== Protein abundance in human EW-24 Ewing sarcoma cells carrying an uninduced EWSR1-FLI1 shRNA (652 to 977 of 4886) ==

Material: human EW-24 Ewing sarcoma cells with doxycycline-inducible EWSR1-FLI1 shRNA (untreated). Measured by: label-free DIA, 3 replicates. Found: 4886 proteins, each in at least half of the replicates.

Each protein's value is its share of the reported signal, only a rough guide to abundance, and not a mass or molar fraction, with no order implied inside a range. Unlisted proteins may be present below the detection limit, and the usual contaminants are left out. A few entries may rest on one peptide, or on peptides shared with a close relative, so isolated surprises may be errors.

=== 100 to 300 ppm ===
symbol,protein_id,protein
ABCF2,Q9UG63,ATP-binding cassette sub-family F member 2
ACAA2,P42765,"3-ketoacyl-CoA thiolase, mitochondrial"
ACAT1,P24752,"Acetyl-CoA acetyltransferase, mitochondrial"
ACAT2,Q9BWD1,"Acetyl-CoA acetyltransferase, cytosolic"
ADSS2,P30520,Adenylosuccinate synthetase isozyme 2
AIFM1,O95831,"Apoptosis-inducing factor 1, mitochondrial"
AIMP1,Q12904,Aminoacyl tRNA synthase complex-interacting multifunctional protein 1
AIMP2,Q13155,Aminoacyl tRNA synthase complex-interacting multifunctional protein 2
AK3,Q9UIJ7,"GTP:AMP phosphotransferase AK3, mitochondrial"
AKAP9,Q99996,A-kinase anchor protein 9
ALDH1A1,P00352,Aldehyde dehydrogenase 1A1
ALDH1L2,Q3SY69,Mitochondrial 10-formyltetrahydrofolate dehydrogenase
ALDOC,P09972,Fructose-bisphosphate aldolase C
AP2A2,O94973,AP-2 complex subunit alpha-2
AP2M1,Q96CW1,AP-2 complex subunit mu
APMAP,Q9HDC9,Adipocyte plasma membrane-associated protein
APP,P05067,Amyloid-beta precursor protein
APRT,P07741,Adenine phosphoribosyltransferase
ARCN1,P48444,Coatomer subunit delta
ARF4,P18085,ADP-ribosylation factor 4
ARFGAP2,Q8N6H7,ADP-ribosylation factor GTPase-activating protein 2
ARHGEF1,Q92888,Rho guanine nucleotide exchange factor 1
ARPC4,P59998,Actin-related protein 2/3 complex subunit 4
ATL3,Q6DD88,Atlastin-3
ATP5F1C,P36542,"ATP synthase F(1) complex subunit gamma, mitochondrial"
ATP5PO,P48047,"ATP synthase peripheral stalk subunit OSCP, mitochondrial"
ATP6V1A,P38606,V-type proton ATPase catalytic subunit A
ATP6V1B2,P21281,"V-type proton ATPase subunit B, brain isoform"
ATP6V1C1,P21283,V-type proton ATPase subunit C 1
BAG6,P46379,Large proline-rich protein BAG6
BAZ1B,Q9UIG0,Tyrosine-protein kinase BAZ1B
BBS9,Q3SYG4,Protein PTHB1
BCAT1,P54687,"Branched-chain-amino-acid aminotransferase, cytosolic"
BCLAF1,Q9NYF8,Bcl-2-associated transcription factor 1
BLMH,Q13867,Bleomycin hydrolase
BOP1,Q14137,Ribosome biogenesis protein BOP1
BPNT1,O95861,"3'(2'),5'-bisphosphate nucleotidase 1"
BTF3L4,Q96K17,Transcription factor BTF3 homolog 4
BZW2,Q9Y6E2,eIF5-mimic protein 1
C1QBP,Q07021,"Complement component 1 Q subcomponent-binding protein, mitochondrial"
CALM1,P62158,Calmodulin
CAMSAP2,Q08AD1,Calmodulin-regulated spectrin-associated protein 2
CAPZA2,P47755,F-actin-capping protein subunit alpha-2
CARS2,Q9HA77,"Probable cysteine--tRNA ligase, mitochondrial"
CAT,P04040,Catalase
CBR1,P16152,Carbonyl reductase [NADPH] 1
CBX5,P45973,Chromobox protein homolog 5
CCAR1,Q8IX12,Cell division cycle and apoptosis regulator protein 1
CCDC47,Q96A33,PAT complex subunit CCDC47
CDC37,Q16543,Hsp90 co-chaperone Cdc37
CDC42,P60953,Cell division control protein 42 homolog
CDC5L,Q99459,Cell division cycle 5-like protein
CEP135,Q66GS9,Centrosomal protein of 135 kDa
CHD3,Q12873,Chromodomain-helicase-DNA-binding protein 3
CHD4,Q14839,Chromodomain-helicase-DNA-binding protein 4
CHORDC1,Q9UHD1,Cysteine and histidine-rich domain-containing protein 1
CIRBP,Q14011,Cold-inducible RNA-binding protein
CLIP2,Q9UDT6,CAP-Gly domain-containing linker protein 2
CLPX,O76031,"ATP-dependent clpX-like chaperone, mitochondrial"
CMBL,Q96DG6,Carboxymethylenebutenolidase homolog
CNDP2,Q96KP4,Cytosolic non-specific dipeptidase
CNOT1,A5YKK6,CCR4-NOT transcription complex subunit 1
COG6,Q9Y2V7,Conserved oligomeric Golgi complex subunit 6
COMT,P21964,Catechol O-methyltransferase
COPG1,Q9Y678,Coatomer subunit gamma-1
COX4I1,P13073,"Cytochrome c oxidase subunit 4 isoform 1, mitochondrial"
CPSF6,Q16630,Cleavage and polyadenylation specificity factor subunit 6
CPSF7,Q8N684,Cleavage and polyadenylation specificity factor subunit 7
CSNK2B,P67870,Casein kinase II subunit beta
CTNNA1,P35221,Catenin alpha-1
CTNND1,O60716,Catenin delta-1
CYB5B,O43169,Cytochrome b5 type B
CYRIA,Q9H0Q0,CYFIP-related Rac1 interactor A
DAP3,P51398,Small ribosomal subunit protein mS29
DBR1,Q9UK59,Lariat debranching enzyme
DCTN1,Q14203,Dynactin subunit 1
DCTN2,Q13561,Dynactin subunit 2
DDR2,Q16832,Discoidin domain-containing receptor 2
DDX23,Q9BUQ8,Probable ATP-dependent RNA helicase DDX23
DDX39A,O00148,ATP-dependent RNA helicase DDX39A
DDX3X,O00571,ATP-dependent RNA helicase DDX3X
DDX47,Q9H0S4,Probable ATP-dependent RNA helicase DDX47
DHX16,O60231,Pre-mRNA-splicing factor ATP-dependent RNA helicase DHX16
DHX30,Q7L2E3,ATP-dependent RNA helicase DHX30
DIAPH1,O60610,Protein diaphanous homolog 1
DLD,P09622,"Dihydrolipoyl dehydrogenase, mitochondrial"
DLST,P36957,"Dihydrolipoyllysine-residue succinyltransferase component of 2-oxoglutarate dehydrogenase complex, mitochondrial"
DNAJC7,Q99615,DnaJ homolog subfamily C member 7
DPYSL4,O14531,Dihydropyrimidinase-related protein 4
DSTN,P60981,Destrin
DYNC1I2,Q13409,Cytoplasmic dynein 1 intermediate chain 2
ECHS1,P30084,"Enoyl-CoA hydratase, mitochondrial"
ECPAS,Q5VYK3,Proteasome adapter and scaffold protein ECM29
EDC4,Q6P2E9,Enhancer of mRNA-decapping protein 4
EFNB1,P98172,Ephrin-B1
EIF2A,Q9BY44,Eukaryotic translation initiation factor 2A
EIF3H,O15372,Eukaryotic translation initiation factor 3 subunit H
EIF3M,Q7L2H7,Eukaryotic translation initiation factor 3 subunit M
EIF4A2,Q14240,Eukaryotic initiation factor 4A-II
EIF4H,Q15056,Eukaryotic translation initiation factor 4H
ELP1,O95163,Elongator complex protein 1
EML4,Q9HC35,Echinoderm microtubule-associated protein-like 4
ERAL1,O75616,"GTPase Era, mitochondrial"
ETFA,P13804,"Electron transfer flavoprotein subunit alpha, mitochondrial"
ETFB,P38117,Electron transfer flavoprotein subunit beta
EWSR1,Q01844,RNA-binding protein EWS
EZR,P15311,Ezrin
FAM91A1,Q658Y4,Protein FAM91A1
FARSB,Q9NSD9,Phenylalanine--tRNA ligase beta subunit
FAU,P62861,Ubiquitin-like FUBI-ribosomal protein eS30 fusion protein
FCF1,Q9Y324,rRNA-processing protein FCF1 homolog
FDFT1,P37268,Squalene synthase
FEN1,P39748,Flap endonuclease 1
FLII,Q13045,Protein flightless-1 homolog
FNBP1,Q96RU3,Formin-binding protein 1
FXR1,P51114,RNA-binding protein FXR1
G3BP2,Q9UN86,Ras GTPase-activating protein-binding protein 2
GBF1,Q92538,Golgi-specific brefeldin A-resistance guanine nucleotide exchange factor 1
GDI1,P31150,Rab GDP dissociation inhibitor alpha
GEMIN5,Q8TEQ6,Gem-associated protein 5
GINS1,Q14691,DNA replication complex GINS protein PSF1
GLRX3,O76003,Glutaredoxin-3
GNAI2,P04899,Guanine nucleotide-binding protein G(i) subunit alpha-2
GPS1,Q13098,COP9 signalosome complex subunit 1
GSN,P06396,Gelsolin
GSPT1,P15170,Eukaryotic peptide chain release factor GTP-binding subunit ERF3A
GSS,P48637,Glutathione synthetase
GTPBP4,Q9BZE4,GTP-binding protein 4
H3C1,P68431,Histone H3.1
HADHB,P55084,"Trifunctional enzyme subunit beta, mitochondrial"
HARS1,P12081,"Histidine--tRNA ligase, cytoplasmic"
HCFC1,P51610,Host cell factor 1
HDAC1,Q13547,Histone deacetylase 1
HDAC2,Q92769,Histone deacetylase 2
HM13,Q8TCT9,Signal peptide peptidase
HNRNPAB,Q99729,Heterogeneous nuclear ribonucleoprotein A/B
HNRNPH3,P31942,Heterogeneous nuclear ribonucleoprotein H3
HP1BP3,Q5SSJ5,Heterochromatin protein 1-binding protein 3
HSD17B4,P51659,Peroxisomal multifunctional enzyme type 2
HSP90AA4P,Q58FG1,Putative heat shock protein HSP 90-alpha A4
IPO4,Q8TEX9,Importin-4
ITGB1,P05556,Integrin beta-1
KALRN,O60229,Kalirin
KDSR,Q06136,3-ketodihydrosphingosine reductase
KIF23,Q02241,Kinesin-like protein KIF23
KPNA4,O00629,Importin subunit alpha-3
KTN1,Q86UP2,Kinectin
LAP3,P28838,Cytosol aminopeptidase
LASP1,Q14847,LIM and SH3 domain protein 1
LBR,Q14739,Delta(14)-sterol reductase LBR
LRRK2,Q5S007,Leucine-rich repeat serine/threonine-protein kinase 2
LUC7L2,Q9Y383,Putative RNA-binding protein Luc7-like 2
MAGED2,Q9UNF1,Melanoma-associated antigen D2
MAN2C1,Q9NTJ4,Alpha-mannosidase 2C1
MAP1A,P78559,Microtubule-associated protein 1A
MDN1,Q9NU22,Midasin
MIF,P14174,Macrophage migration inhibitory factor
MKI67,P46013,Proliferation marker protein Ki-67
MLEC,Q14165,Malectin
MRPL45,Q9BRJ2,Large ribosomal subunit protein mL45
MSH6,P52701,DNA mismatch repair protein Msh6
MT-CO2,P00403,Cytochrome c oxidase subunit 2
MTA2,O94776,Metastasis-associated protein MTA2
MTREX,P42285,Exosome RNA helicase MTR4
MYO1C,O00159,Unconventional myosin-Ic
NADSYN1,Q6IA69,Glutamine-dependent NAD(+) synthetase
NAMPT,P43490,Nicotinamide phosphoribosyltransferase
NAT10,Q9H0A0,RNA cytidine acetyltransferase
NCBP1,Q09161,Nuclear cap-binding protein subunit 1
NDUFS1,P28331,"NADH-ubiquinone oxidoreductase 75 kDa subunit, mitochondrial"
NDUFS2,O75306,"NADH dehydrogenase [ubiquinone] iron-sulfur protein 2, mitochondrial"
NFASC,O94856,Neurofascin
NIBAN1,Q9BZQ8,Protein Niban 1
NIT2,Q9NQR4,Omega-amidase NIT2
NMT1,P30419,Glycylpeptide N-tetradecanoyltransferase 1
NOLC1,Q14978,Nucleolar and coiled-body phosphoprotein 1
NSFL1C,Q9UNZ2,NSFL1 cofactor p47
NUCKS1,Q9H1E3,Nuclear ubiquitous casein and cyclin-dependent kinase substrate 1
NUDT5,Q9UKK9,ADP-sugar pyrophosphatase
NUP133,Q8WUM0,Nuclear pore complex protein Nup133
NUP205,Q92621,Nuclear pore complex protein Nup205
NUP62,P37198,Nuclear pore glycoprotein p62
OGA,O60502,Protein O-GlcNAcase
PAFAH1B1,P43034,Platelet-activating factor acetylhydrolase IB subunit beta
PAFAH1B3,Q15102,Platelet-activating factor acetylhydrolase IB subunit alpha1
PAIP1,Q9H074,Polyadenylate-binding protein-interacting protein 1
PAK2,Q13177,Serine/threonine-protein kinase PAK 2
PAPSS1,O43252,Bifunctional 3'-phosphoadenosine 5'-phosphosulfate synthase 1
PARD3,Q8TEW0,Partitioning defective 3 homolog
PCDHGC4,Q9Y5F7,Protocadherin gamma-C4
PCM1,Q15154,Pericentriolar material 1 protein
PDCD6IP,Q8WUM4,Programmed cell death 6-interacting protein
PDHA1,P08559,"Pyruvate dehydrogenase E1 component subunit alpha, somatic form, mitochondrial"
PDHB,P11177,"Pyruvate dehydrogenase E1 component subunit beta, mitochondrial"
PFKL,P17858,"ATP-dependent 6-phosphofructokinase, liver type"
PGAM4,Q8N0Y7,Probable phosphoglycerate mutase 4
PKN2,Q16513,Serine/threonine-protein kinase N2
PLCB4,Q15147,"1-phosphatidylinositol 4,5-bisphosphate phosphodiesterase beta-4"
PLCG1,P19174,"1-phosphatidylinositol 4,5-bisphosphate phosphodiesterase gamma-1"
PLD3,Q8IV08,5'-3' exonuclease PLD3
PLOD1,Q02809,"Procollagen-lysine,2-oxoglutarate 5-dioxygenase 1"
PLS3,P13797,Plastin-3
PMVK,Q15126,Phosphomevalonate kinase
POLR2B,P30876,DNA-directed RNA polymerase II subunit RPB2
PPA2,Q9H2U2,"Inorganic pyrophosphatase 2, mitochondrial"
PPM1G,O15355,Protein phosphatase 1G
PPP1CB,P62140,Serine/threonine-protein phosphatase PP1-beta catalytic subunit
PPP1R12A,O14974,Protein phosphatase 1 regulatory subunit 12A
PPP1R8,Q12972,Nuclear inhibitor of protein phosphatase 1
PRKCB,P05771,Protein kinase C beta type
PRPF6,O94906,Pre-mRNA-processing factor 6
PRRC2C,Q9Y520,Protein PRRC2C
PSMA3,P25788,Proteasome subunit alpha type-3
PSMA7,O14818,Proteasome subunit alpha type-7
PSMB2,P49721,Proteasome subunit beta type-2
PSMB3,P49720,Proteasome subunit beta type-3
PSMD4,P55036,26S proteasome non-ATPase regulatory subunit 4
PSMD6,Q15008,26S proteasome non-ATPase regulatory subunit 6
PSME1,Q06323,Proteasome activator complex subunit 1
PSME2,Q9UL46,Proteasome activator complex subunit 2
PSME3,P61289,Proteasome activator complex subunit 3
PSPC1,Q8WXF1,Paraspeckle component 1
PTPN11,Q06124,Tyrosine-protein phosphatase non-receptor type 11
PYGB,P11216,"Glycogen phosphorylase, brain form"
RAB21,Q9UL25,Ras-related protein Rab-21
RAB35,Q15286,Ras-related protein Rab-35
RAB5C,P51148,Ras-related protein Rab-5C
RALY,Q9UKM9,RNA-binding protein Raly
RBM25,P49756,RNA-binding protein 25
RBM39,Q14498,RNA-binding protein 39
RDH11,Q8TC12,Retinol dehydrogenase 11
REM1,O75628,GTP-binding protein REM 1
RIPOR1,Q6ZS17,Rho family-interacting cell polarization regulator 1
RNPS1,Q15287,RNA-binding protein with serine-rich domain 1
RO60,P10155,RNA-binding protein RO60
RPAP3,Q9H6T3,RNA polymerase II-associated protein 3
RPL29,P47914,Large ribosomal subunit protein eL29
RPL35,P42766,Large ribosomal subunit protein uL29
RPL35A,P18077,Large ribosomal subunit protein eL33
RPL38,P63173,Large ribosomal subunit protein eL38
RPLP1,P05386,Large ribosomal subunit protein P1
RPRD2,Q5VT52,Regulation of nuclear pre-mRNA domain-containing protein 2
RPS20,P60866,Small ribosomal subunit protein uS10
RPS24,P62847,Small ribosomal subunit protein eS24
RRM2,P31350,Ribonucleoside-diphosphate reductase subunit M2
RRP12,Q5JTH9,RRP12-like protein
RRP1B,Q14684,Ribosomal RNA processing protein 1 homolog B
RTRAF,Q9Y224,"RNA transcription, translation and transport factor protein"
SACS,Q9NZJ4,Sacsin
SAFB,Q15424,Scaffold attachment factor B1
SAMD9,Q5K651,Sterile alpha motif domain-containing protein 9
SAR1A,Q9NR31,Small COPII coat GTPase SAR1A
SARS1,P49591,"Serine--tRNA ligase, cytoplasmic"
SCAMP3,O14828,Secretory carrier-associated membrane protein 3
SEC22B,O75396,Vesicle-trafficking protein SEC22b
SEC24C,P53992,Protein transport protein Sec24C
SERPINB2,P05120,Plasminogen activator inhibitor 2
SF3A3,Q12874,Splicing factor 3A subunit 3
SFXN1,Q9H9B4,Sideroflexin-1
SKP1,P63208,S-phase kinase-associated protein 1
SLC25A4,P12235,ADP/ATP translocase 1
SLC25A5,P05141,ADP/ATP translocase 2
SLC3A2,P08195,Amino acid transporter heavy chain SLC3A2
SMARCA5,O60264,SWI/SNF-related matrix-associated actin-dependent regulator of chromatin subfamily A member 5
SMC2,O95347,Structural maintenance of chromosomes protein 2
SMC4,Q9NTJ3,Structural maintenance of chromosomes protein 4
SMCHD1,A6NHR9,Structural maintenance of chromosomes flexible hinge domain-containing protein 1
SNRNP40,Q96DI7,U5 small nuclear ribonucleoprotein 40 kDa protein
SNX1,Q13596,Sorting nexin-1
SRP14,P37108,Signal recognition particle 14 kDa protein
SRP54,P61011,Signal recognition particle subunit SRP54
SRP72,O76094,Signal recognition particle subunit SRP72
SRSF2,Q01130,Serine/arginine-rich splicing factor 2
SRSF9,Q13242,Serine/arginine-rich splicing factor 9
SSBP1,Q04837,"Single-stranded DNA-binding protein, mitochondrial"
SSR1,P43307,Translocon-associated protein subunit alpha
STAT3,P40763,Signal transducer and activator of transcription 3
STMN1,P16949,Stathmin
STT3A,P46977,Dolichyl-diphosphooligosaccharide--protein glycosyltransferase subunit STT3A
SUPT5H,O00267,Transcription elongation factor SPT5
SURF4,O15260,Surfeit locus protein 4
SYNE1,Q8NF91,Nesprin-1
TAF15,Q92804,TATA-binding protein-associated factor 2N
TAGLN2,P37802,Transgelin-2
TBCD,Q9BTW9,Tubulin-specific chaperone D
TCF25,Q9BQ70,Ribosome quality control complex subunit TCF25
TCOF1,Q13428,Treacle protein
TGFBI,Q15582,Transforming growth factor-beta-induced protein ig-h3
TJP1,Q07157,Tight junction protein 1
TMX3,Q96JJ7,Protein disulfide-isomerase TMX3
TNPO3,Q9Y5L0,Transportin-3
TOMM22,Q9NS69,Mitochondrial import receptor subunit TOM22 homolog
TOMM40,O96008,Mitochondrial import receptor subunit TOM40 homolog
TOP2B,Q02880,DNA topoisomerase 2-beta
TPM3,P06753,Tropomyosin alpha-3 chain
TPP2,P29144,Tripeptidyl-peptidase 2
TRA2B,P62995,Transformer-2 protein homolog beta
TRAM1,Q15629,Translocating chain-associated membrane protein 1
TRAPPC9,Q96Q05,Trafficking protein particle complex subunit 9
TRIO,O75962,Triple functional domain protein
TRIP12,Q14669,E3 ubiquitin-protein ligase TRIP12
TRIP13,Q15645,Pachytene checkpoint protein 2 homolog
TRIP6,Q15654,Thyroid receptor-interacting protein 6
TSFM,P43897,"Elongation factor Ts, mitochondrial"
TSN,Q15631,Translin
TTLL12,Q14166,Tubulin--tyrosine ligase-like protein 12
TUBA4A,P68366,Tubulin alpha-4A chain
TUBAL3,A6NHL2,Tubulin alpha chain-like 3
TWF1,Q12792,Twinfilin-1
TYMS,P04818,Thymidylate synthase
U2SURP,O15042,U2 snRNP-associated SURP motif-containing protein
UBE2I,P63279,SUMO-conjugating enzyme UBC9
UBE2K,P61086,Ubiquitin-conjugating enzyme E2 K
UCHL5,Q9Y5K5,Ubiquitin carboxyl-terminal hydrolase isozyme L5
UGDH,O60701,UDP-glucose 6-dehydrogenase
UHRF1,Q96T88,E3 ubiquitin-protein ligase UHRF1
UTP20,O75691,Small subunit processome component 20 homolog
VPS4B,O75351,Vacuolar protein sorting-associated protein 4B
WAPL,Q7Z5K2,Wings apart-like protein homolog
WDR3,Q9UNX4,WD repeat-containing protein 3
XPO5,Q9HAV4,Exportin-5
YME1L1,Q96TA2,ATP-dependent zinc metalloprotease YME1L1
ZC3H15,Q8WU90,Zinc finger CCCH domain-containing protein 15
ZFYVE19,Q96K21,Abscission/NoCut checkpoint regulator
ZNF326,Q5BKZ1,DBIRD complex subunit ZNF326
ZYX,Q15942,Zyxin